**SPL2 – Putative cyclin-dependent kinase inhibitor SPL2 in Saccharomyces cerevisiae**

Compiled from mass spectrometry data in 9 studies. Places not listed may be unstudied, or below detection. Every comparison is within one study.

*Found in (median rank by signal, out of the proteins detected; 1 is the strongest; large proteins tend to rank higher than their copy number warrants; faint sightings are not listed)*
- cultured cells	no. 2400 of 4200 (6 studies, 1900 to 2900)

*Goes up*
- two-compartment scale-down system with glucose gradients vs single well-mixed chemostat [glucose-limited chemostat cultures of Saccharomyces cerevisiae CEN.PK113-7D]: 2.3-fold (n=18)
- 2 h recovery vs YPE growth, wild type [Saccharomyces cerevisiae cells]: 1.8-fold (n=3)

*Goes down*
- ubc4 deletion vs wild type [exponentially growing Saccharomyces cerevisiae W303 cells in YEPD medium at 25 °C]: 2.2-fold (n=3)

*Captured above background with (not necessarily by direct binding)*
- GFP-Sgt1 pull-down vs GFP alone, at 30 °C [anti-GFP pull-downs from Saccharomyces cerevisiae cells expressing GFP or GFP-Sgt1]: 2.7-fold (n=4)
- GFP-Sgt1 pull-down vs GFP alone, after heat shock at 42 °C for 30 min [anti-GFP pull-downs from Saccharomyces cerevisiae cells expressing GFP or GFP-Sgt1]: 2.3-fold (n=4)